Title: ECO1 (N-acetyltransferase ECO1), Saccharomyces cerevisiae [P43605]

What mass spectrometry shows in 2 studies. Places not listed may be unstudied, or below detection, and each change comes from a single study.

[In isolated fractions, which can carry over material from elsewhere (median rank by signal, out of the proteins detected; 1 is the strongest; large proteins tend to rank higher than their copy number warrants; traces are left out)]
• cultured cells, 78,000 g pellet — #740 of 2800 (1 study)

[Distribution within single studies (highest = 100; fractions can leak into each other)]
• fractions of cultured cells: 78,000 g pellet 100, 24,000 g pellet 46, cytosol 41, 1,000 g pellet 24, down to 6,000 g pellet 19

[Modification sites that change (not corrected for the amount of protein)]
• S98 phosphorylation (P43605): nitrogen starvation vs exponential growth, wild type [Saccharomyces cerevisiae wild-type cells grown in synthetic dextrose complete medium]: 1.6-fold lower (n=6)